# Glutathione S transferase O1 (GstO1) in Drosophila melanogaster

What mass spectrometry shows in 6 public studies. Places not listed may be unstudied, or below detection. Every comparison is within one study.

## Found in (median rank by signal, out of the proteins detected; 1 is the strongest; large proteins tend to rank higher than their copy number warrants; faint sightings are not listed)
prepupa	rank 690 of 6900 (1 study)
testis	rank 720 of 5700 (1 study)
embryo	rank 590 of 1600 (1 study)
S2R+ cells	rank 1300 of 4200 (1 study)
larva	rank 2200 of 5100 (2 studies, 1000 to 3400)

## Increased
P. entomophila infection (6 h) vs uninfected [dissected guts of adult male Drosophila melanogaster]: 1.9× (n=5)
P. entomophila infection (16 h) vs uninfected [dissected guts of adult female Drosophila melanogaster]: 2.5× (n=5)
POLγ exonuclease-deficient mtDNA mutator vs tamas wild-type control [whole third instar Drosophila melanogaster larvae]: 2.1× (n=4)

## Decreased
heterozygous dilp1 mutation vs mtDNA mutator alone [whole third instar Drosophila melanogaster larvae]: 1.6× (n=4)
Lsp2 knockdown vs control [Drosophila melanogaster prepupae]: 2× (n=6)